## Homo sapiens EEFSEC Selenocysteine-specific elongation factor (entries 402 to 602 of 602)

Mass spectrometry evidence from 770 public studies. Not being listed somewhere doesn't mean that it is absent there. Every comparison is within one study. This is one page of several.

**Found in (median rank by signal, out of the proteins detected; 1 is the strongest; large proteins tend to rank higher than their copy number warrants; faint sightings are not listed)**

• cerebral cortex; #3100 of 5600 (3 studies, 3000 to 4500)
• HFF-1 cells; #3600 of 7200 (2 studies, 3000 to 4100)
• SaOS-2 cells; #3500 of 7000 (1 study)
• ARPE-19 cells; #3400 of 6600 (2 studies, 2500 to 4300)
• epidermis of skin equivalent; #2500 of 3700 (1 study)
• SK-MEL-2 cells; #3400 of 6600 (1 study)
• THP-1 macrophages; #3100 of 5600 (4 studies, 2400 to 3800)
• prostate cancer organoids; #3500 of 7100 (1 study)
• mesangial cells; #3500 of 6800 (1 study)
• K562 cells; #3500 of 6900 (16 studies, middle half 3300 to 3700)
• hepatic stellate cells; #3400 of 6400 (1 study)
• A-498 cells; #3600 of 7400 (1 study)
• A549 cells; #3600 of 7100 (18 studies, middle half 2900 to 4100)
• SNU-387 cells; #3400 of 6300 (2 studies, 2700 to 4100)
• T47D cells; #3300 of 5900 (3 studies, 2000 to 4800)
• bronchial epithelial cells; #3100 of 5500 (1 study)
• skin organoid epidermis; #3600 of 7100 (1 study)
• iPSC-derived cortical neurons; #3200 of 5500 (2 studies, 2300 to 4000)
• SKOV3-IP1 cells; #3400 of 6300 (1 study)
• BJ-5ta cells; #3400 of 6400 (1 study)
• ovarian carcinoma; #2800 of 4400 (1 study)
• bronchial epithelial cells (Homo sapiens with Severe acute respiratory syndrome-related coronavirus); #3200 of 5400 (1 study)
• HFFF-TERT fibroblasts (Homo sapiens with human cytomegalovirus); #3300 of 5800 (1 study)
• U2OS cells; #3600 of 7000 (10 studies, middle half 3100 to 4600)
• Kasumi-1 cells; #2900 of 4500 (3 studies, 1800 to 3000)
• kidney tubules; #3100 of 5000 (1 study)
• A549-ACE2 cells; #3300 of 5700 (2 studies, 2900 to 3700)
• colorectal tumor; #3900 of 8000 (2 studies, 3700 to 4100)
• HBEC3-KT cells; #3000 of 4600 (1 study)
• OCI-Ly1 cells; #3900 of 7900 (1 study)
• kidney endothelial cells; #4000 of 8500 (1 study)
• AMO-1 cells; #2700 of 3900 (2 studies, 1800 to 3600)
• organotypic epidermis; #3600 of 6700 (1 study)
• lung endothelial cells; #4000 of 8500 (1 study)
• A549-ACE2 cells (Homo sapiens with Severe acute respiratory syndrome coronavirus 2); #3300 of 5700 (2 studies, 3000 to 3600)
• cardiac endothelial cells; #4000 of 8400 (1 study)
• LGG275 astrocytoma cells; #3200 of 5300 (1 study)
• dermal fibroblasts; #3400 of 6200 (4 studies, 3000 to 3800)
• Huh7 xenograft tumor (Homo sapiens with Mus musculus); #2900 of 4400 (1 study)
• BT-474 cells; #3400 of 6100 (3 studies, 2600 to 4000)
• SK-MEL-147 cells; #3900 of 8000 (1 study)
• AC16 cells (Homo sapiens with Severe acute respiratory syndrome coronavirus 2); #2900 of 4400 (1 study)
• MDA-MB-231 cells; #3600 of 6500 (10 studies, middle half 3400 to 4400)
• valve interstitial cells; #3900 of 7600 (1 study)
• U-87 MG cells; #4000 of 7900 (2 studies, 3800 to 4100)
• brain organoids (Homo sapiens with Oropouche virus); #3200 of 5200 (1 study)
• induced pluripotent stem cells; #4000 of 7800 (12 studies, middle half 3600 to 4200)
• cholangiocytes; #3900 of 7500 (1 study)
• NT2-D1 cells; #3200 of 5000 (1 study)
• pluripotent stem cells; #3400 of 5600 (1 study)
• A375 cells; #3500 of 6100 (9 studies, middle half 3300 to 4000)
• HepAD38 cells; #3000 of 4400 (1 study)
• dental pulp stem cells; #3000 of 4400 (1 study)
• HFF-1 cells (Homo sapiens with Human betaherpesvirus 5); #3200 of 5100 (1 study)
• LS174T cells; #3500 of 6000 (1 study)
• iPSC-derived astrocytes; #3800 of 6800 (4 studies, 3400 to 4200)
• cancer-associated fibroblasts; #3700 of 6700 (2 studies)
• brain microvascular endothelial cells; #3300 of 5300 (3 studies, 2200 to 3400)
• KURAMOCHI cells; #3300 of 5100 (1 study)
• mammary epithelial and breast cancer cell lines; #3000 of 4300 (1 study)
• HCT116 cells; #3700 of 6700 (17 studies, middle half 2900 to 3800)
• colorectal adenoma; #3600 of 6300 (2 studies, 3500 to 3800)
• intestinal organoid monolayers (Homo sapiens with microbial community); #3700 of 6300 (1 study)
• H441 cells; #4100 of 7700 (2 studies, 3800 to 4300)
• RPE-1 cells; #3100 of 4600 (1 study)
• Flp-In T-REx 293 cells; #4200 of 8300 (1 study)
• H9 embryonic stem cells; #3100 of 4600 (1 study)
• bone marrow mesenchymal stromal cells; #3600 of 5800 (1 study)
• A2780 cells; #4100 of 7600 (2 studies, 3600 to 4600)
• breast; #3800 of 6600 (2 studies, 2600 to 5000)
• WM239A cells; #4000 of 7200 (1 study)
• anterior lens capsule; #3500 of 5500 (1 study)
• HUVEC; #3800 of 6500 (5 studies, 2900 to 4400)
• proximal tubular epithelial cells; #3800 of 6400 (1 study)
• AC16 cells; #3900 of 6500 (2 studies, 3800 to 3900)
• gastric cancer cell lines; #4200 of 7500 (1 study)
• OV231 cells; #4100 of 7200 (1 study)
• MelJuSo cells; #3900 of 6700 (1 study)
• SK-OV-3 cells; #3400 of 4800 (1 study)
• H460 cells; #3900 of 6500 (1 study)
• NCI-H2030 cells; #3700 of 5600 (2 studies, 3500 to 3800)
• DKFZ-BT40 cells; #3700 of 5600 (1 study)
• bronchial epithelial cells (Homo sapiens with Severe acute respiratory syndrome coronavirus 2); #3600 of 5400 (1 study)
• Panc 10.05 cells; #3600 of 5500 (1 study)
• jejunal enteroids; #4000 of 6700 (1 study)
• CD4+ CAR-T cells; #3500 of 5100 (1 study)
• RKO cells; #4200 of 7300 (3 studies, 3100 to 5200)
• synovial fibroblasts; #3900 of 6000 (1 study)
• white matter; #4100 of 6900 (1 study)
• Flp-In 293 cells; #4400 of 7700 (1 study)
• HCT-15 cells; #3800 of 5400 (1 study)
• iPSC-derived endothelial cells; #4200 of 6700 (1 study)
• endothelial colony forming cells; #4700 of 8300 (1 study)
• hTERT RPE-1 cells; #4600 of 7800 (2 studies, 4400 to 4700)
• colon cancer cells; #4000 of 6100 (1 study)
• LM2 cells; #4500 of 7400 (1 study)
• BT-549 cells; #4500 of 7200 (2 studies, 4200 to 4800)
• N/TERT-1 keratinocytes; #4400 of 6900 (1 study)
• HMC3 cells; #4800 of 8200 (1 study)
• cultured adipocytes; #4100 of 6000 (1 study)
• trophectoderm-like cells; #5000 of 8600 (1 study)
• differentiated neural progenitor cells; #4100 of 5900 (1 study)
• jejunal mucosa; #4400 of 6400 (1 study)
• pericytes; #4400 of 6500 (1 study)
• PEO1 cells; #4300 of 6300 (1 study)
• pericytes (Homo sapiens with Human immunodeficiency virus 1 with Severe acute respiratory syndrome coronavirus 2); #4500 of 6500 (1 study)
• pericytes (Homo sapiens with Severe acute respiratory syndrome coronavirus 2); #4500 of 6500 (1 study)
• IMR-90 cells; #4800 of 7500 (1 study)
• OECM-1 cells; #4600 of 6700 (1 study)
• embryoid bodies; #4800 of 7200 (1 study)
• T-REx-293 cells; #5600 of 8900 (1 study)

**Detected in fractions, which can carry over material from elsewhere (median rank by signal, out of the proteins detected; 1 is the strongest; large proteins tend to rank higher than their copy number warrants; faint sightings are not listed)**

• HEK293F cells, sucrose cushion pellet; #550 of 2000 (1 study)
• angular gyrus, sarkosyl-insoluble fraction; #1200 of 7500 (1 study)
• fibroblasts, organelles (Homo sapiens with Murine respirovirus); #1400 of 6700 (1 study)
• fibroblasts, organelles; #1500 of 6700 (1 study)
• spinal cord, synaptoneurosomes; #1400 of 5500 (1 study)
• fibroblasts, nucleus; #1700 of 6600 (1 study)
• fibroblasts, nucleus (Homo sapiens with Murine respirovirus); #1800 of 6600 (1 study)

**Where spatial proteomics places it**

• nucleus; U2OS cells, HEK293 cells, THP-1 cells, CFBE41o- cells

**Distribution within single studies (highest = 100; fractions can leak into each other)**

• BT-20 cells 100, HCC1419 cells 87, HCC1143 cells 78, MCF7 cells 77, down to SUM149PT cells 49
• hepatocytes 100, Kupffer cells 69, liver sinusoidal endothelial cells 53, hepatic stellate cells 21
• foreskin fibroblasts 100, induced pluripotent stem cells 51, embryoid bodies 37
• SET-2 cells 100, ML-2 cells 92, NB4 cells 84, PLB-985 cells 82, down to OCI-AML2 cells 34
• RPMI-7951 cells 100, SH-4 cells 77, G-361 cells 64, A375 cells 49, down to SK-MEL-3 cells 29
• pelvis 100, vertebra 72, skull 49
• HEK293T cells 100, HCT116 cells 73, RPE1 cells 66, U2OS cells 52
• HepG2 cells 100, Huh7 cells 81, Hep3B cells 68, SNU-387 cells 62, down to HLF cells 20
• A431 cells 100, NCI-H1975 cells 78, LPS141 cells 75, MCF7 cells 69, down to K562 cells 40
• AsPC-1 cells 100, MIA PaCa-2 cells 78, PANC-1 cells 64, HPAC cells 53, down to Panc 10.05 cells 28
• HepG2 cells 100, Huh7 cells 82, Hep3B cells 68, SNU-387 cells 63, down to HLF cells 20
• NCI-H1437 cells culture medium 100, NCI-H1975 cells culture medium 70, NCI-H23 cells culture medium 39
• NOMO-1 cells 100, MOLM-16 cells 58, K562 cells 34

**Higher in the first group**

• 22Rv1 prostate cancer cells vs benign RWPE-1 cells, both in MEM, in human 22Rv1 prostate cancer cells vs human RWPE-1 benign prostate epithelial cells: 1.7× (n=3)
• cortical organoids (IDMA medium) vs undifferentiated iPSCs, in 10-week cortical organoids differentiated from human induced pluripotent stem cells vs human induced pluripotent stem cells (UCLiOO017-A-1 line): 1.9× (n=3)
• cortical organoids (BrainPhys medium) vs undifferentiated iPSCs, in 10-week cortical organoids differentiated from human induced pluripotent stem cells vs human induced pluripotent stem cells (UCLiOO017-A-1 line): 2.6× (n=3)
• heat shock vs control, in crude chromatin fraction of human HEK293 cells: 2.1× (n=3)
• heat shock followed by recovery vs control, in crude chromatin fraction of human HEK293 cells: 1.9× (n=3)
• induced hepatocytes vs iPSCs, both control, in induced hepatocytes differentiated from human iPSCs in culture vs human induced pluripotent stem cells: 1.6× (n=5)
• Ngn2-induced neurons (18 days) vs hiPSCs, in human hiPSC-derived Ngn2-induced neurons vs human hiPSCs: 2.3× (n=2)
• day 2 vs day 0 of neuronal differentiation, in H9 human embryonic stem cells differentiating into induced neurons by NGN2 induction: 1.4× (n=2)
• day 4 vs day 0 of neuronal differentiation, in H9 human embryonic stem cells differentiating into induced neurons by NGN2 induction: 1.5× (n=2)
• day 6 vs day 0 of neuronal differentiation, in H9 human embryonic stem cells differentiating into induced neurons by NGN2 induction: 1.6× (n=2)
• day 8 vs day 0 of neuronal differentiation, in H9 human embryonic stem cells differentiating into induced neurons by NGN2 induction: 1.5× (n=2); this study has 2 more such comparisons
• day 14 of neuronal induction vs undifferentiated iPSCs, in human iPSC-derived cells carrying doxycycline-inducible NGN2, cultured feeder-free: 1.7× (n=3)
• day 60 vs day 5 of maturation, wild type, in human iPSC-derived cardiomyocytes: 2.3× (n=3)
• day 60 vs day 5 of maturation, cTnC D65A mutant, in human iPSC-derived cardiomyocytes: 1.9× (n=3)
• long-term estrogen-deprived (LTED) cells in their own estrogen-free medium vs parental cells in normal medium, in human MCF7 breast cancer cells: 1.5× (n=3)
• long-term estrogen deprivation vs parental regular medium, in human MCF7 breast cancer cells: 1.6× (n=3)
• day 8 vs day 0 of neuronal induction, 3D culture, in human ReNcell neural stem cells differentiated into neurons: 1.3× (n=2)
• day 18 vs day 0 of neuronal induction, 3D culture, in human ReNcell neural stem cells differentiated into neurons: 1.5× (n=2)
• retinoic acid in 3% FBS for 6 days vs undifferentiated, in human SH-SY5Y neuroblastoma cells: 1.9× (n=3)
• periprosthetic joint infection vs non-infectious arthroplasty failure, in sonicate fluid from arthroplasty components removed at revision surgery from people: 1.9× (n=24)
• 2% DMSO vs N2B27 medium without DMSO, in human naive pluripotent stem cells differentiated in 2D culture toward trophectoderm: 2.3×
• etoposide-resistant WERI-ETOR vs parental WERI-RB1, in human WERI-RB1 retinoblastoma cells: 1.8× (n=5)

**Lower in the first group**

• EBV infection (4 days) vs uninfected, in primary B cells isolated from human peripheral blood and cultured: 1.6× (n=3)
• EBV infection (7 days) vs uninfected, in primary B cells isolated from human peripheral blood and cultured: 1.7× (n=3)
• EBV infection (14 days) vs uninfected, in primary B cells isolated from human peripheral blood and cultured: 1.8× (n=3)
• EBV infection (28 days) vs uninfected, in primary B cells isolated from human peripheral blood and cultured: 1.8× (n=3)
• 24 h after induction vs uninduced, both DMSO vehicle, in chromatin fraction of human BLaER1 cells: 1.5× (n=3)
• bone marrow (immature) reticulocytes vs circulating reticulocytes, in human bone marrow reticulocytes vs human circulating reticulocytes isolated from peripheral blood: 2.1× (n=4)
• RS-35d (20 µM, 24 h) vs DMSO vehicle, in human BxPC-3 pancreatic ductal adenocarcinoma cells: 2× (n=3)
• embryoid bodies vs iPSCs, in embryoid bodies differentiated from human hi12 iPSCs vs human hi12 induced pluripotent stem cells: 1.4× (n=3)
• day 7 of differentiation vs day 0 iPSCs, in human Ff-I01 iPSCs differentiated into hepatocyte-like cells in 2D culture: 1.5× (n=3)
• day 9 of differentiation vs day 0 iPSCs, in human Ff-I01 iPSCs differentiated into hepatocyte-like cells in 2D culture: 1.3× (n=3)
• day 11 of differentiation vs day 0 iPSCs, in human Ff-I01 iPSCs differentiated into hepatocyte-like cells in 2D culture: 1.5× (n=3)
• day 13 of differentiation vs day 0 iPSCs, in human Ff-I01 iPSCs differentiated into hepatocyte-like cells in 2D culture: 2× (n=3); this study has 2 more such comparisons
• chronic BRAF-inhibitor resistant vs parental, both DMSO-treated, in human K029A melanoma cells: 1.4× (n=3)
• hepatocellular carcinoma tumor vs matched adjacent non-tumor tissue, in liver tissue of hepatocellular carcinoma patients: 1.8× (n=8)
• lymphocyte-rich hepatocellular carcinoma vs adjacent normal tissue, in formalin-fixed paraffin-embedded liver tissue from patients with hepatocellular carcinoma: 1.7× (n=13)
• severe alcohol-related hepatitis vs healthy liver, in RIPA-insoluble protein fraction of human liver tissue: 2× (n=11)
• 10 nM R1881 vs ethanol vehicle, in human LNCaP cells grown in charcoal-stripped serum medium: 1.6× (n=3)
• M1 macrophages vs monocytes, in monocyte-derived myeloid cells from healthy human blood donors vs monocytes from healthy human blood donors: 2.3× (n=3)
• M2 macrophages vs monocytes, in monocyte-derived myeloid cells from healthy human blood donors vs monocytes from healthy human blood donors: 1.9× (n=3)
• MDA-MB-231 triple-negative breast cancer cells vs non-tumorigenic MCF-10A cells, in human MDA-MB-231 breast cancer cells vs human MCF-10A breast epithelial cells: 2× (n=9)
• radioresistant vs parental (radiosensitive), in human MDA-MB-231 triple-negative breast cancer cells: 2.1× (n=3)
• CAF-induced MDSC vs immature dendritic cells, in monocyte-derived myeloid cells from healthy human blood donors: 1.7× (n=3)
• enlarged cells vs contact-inhibited cells, both in palbociclib for 6 days, in human RPE1 cells arrested in G1 with palbociclib: 1.6× (n=3)
• retinoic acid (7 days) vs vehicle, in human SH-SY5Y neuroblastoma cells: quantified only in vehicle 7 d (n=3)
• TBXT-inhibiting DARPin D4 vs control DARPin E3_5, both with non-targeting sgRNA, in human UM-Chor1 chordoma cells expressing Cas9: 1.6× (n=3)
• reconditioning with whole blood vs decellularized, in tissue-engineered human veins: 1.3× (n=15)

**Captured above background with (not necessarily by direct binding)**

• FLAG-AK2 pull-down vs empty vector pull-down, both SDA crosslinked in cells, in anti-FLAG pull-downs from human 293 cells transfected with FLAG-AK2 vs anti-FLAG pull-downs from human 293 cells transfected with empty vector: 2.1× (n=3)
• AMP-Rlig1 pull-down vs bead control, unstressed cells, in pull-downs with recombinant AMP-Rlig1 from lysates of human HEK293 Rlig1-knockout cells vs pull-downs with beads alone from lysates of human HEK293 Rlig1-knockout cells: 7.5× (n=3)
• K57A-Rlig1 pull-down vs bead control, unstressed cells, in pull-downs with recombinant K57A-Rlig1 from lysates of human HEK293 Rlig1-knockout cells vs pull-downs with beads alone from lysates of human HEK293 Rlig1-knockout cells: 4.8× (n=3)

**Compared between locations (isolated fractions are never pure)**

• late vs early endosomes, infected without amphotericin B, in Homo sapiens A549 cells: 1.8× lower (n=3)
• nucleus vs cytosol, resting cells, in Homo sapiens CD4+ T cells: 2.4× lower (n=3)
• membrane/organelle fraction vs cytosol, resting cells, in Homo sapiens CD4+ T cells: 2.4× lower (n=3)
• FOXJ1-positive vs FOXJ1-negative epithelium, in laser-microdissected epithelial cells from human fallopian tube lesions and high-grade serous carcinoma: 1.7× lower (n=25)
• fibroblasts vs iPSCs, in Homo sapiens: 2× higher (n=3)
• nuclear fraction vs cytoplasmic fraction, in Homo sapiens HEK293F cells: 2.9× lower (n=4)
• hepatic stellate cells vs hepatocytes, in Homo sapiens: 4.7× lower (n=3)
• HepG2 cells vs PH5CH hepatocytes, in Homo sapiens: 2× higher (n=3)
• HLE cells vs PH5CH hepatocytes, in Homo sapiens: 2.3× lower (n=3)
• KURAMOCHI vs NIHOVCAR3 cells, in Homo sapiens: 1.5× lower (n=6)
• liver sinusoidal endothelial cells vs hepatocytes, in Homo sapiens: 1.8× lower (n=3)
• ductal organoids vs exocrine tissue, in Homo sapiens: 3.1× lower (n=2)
• islets vs exocrine tissue, non-pregnant, in Homo sapiens: 1.6× lower (n=6)
• skull vs pelvis, in Homo sapiens: 2× lower (n=15)

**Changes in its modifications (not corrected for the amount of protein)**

• K175 acetylation (P57772): HDAC3 knockout with catalytically inactive HDAC3 vs wild type, in human HAP1 cells: 1.4× lower (n=3)
• K418 acetylation (P57772): HDAC3 knockout with catalytically inactive HDAC3 vs wild type, in human HAP1 cells: 1.5× higher (n=3)
• T545 phosphorylation (P57772): SCF (30 min) vs untreated, in human skin-derived mast cells cultured from skin: 2.1× lower (n=3)
• T545 phosphorylation (P57772): SCF (30 min) vs untreated, in human skin-derived mast cells cultured from foreskin tissue: 2.1× lower (n=3)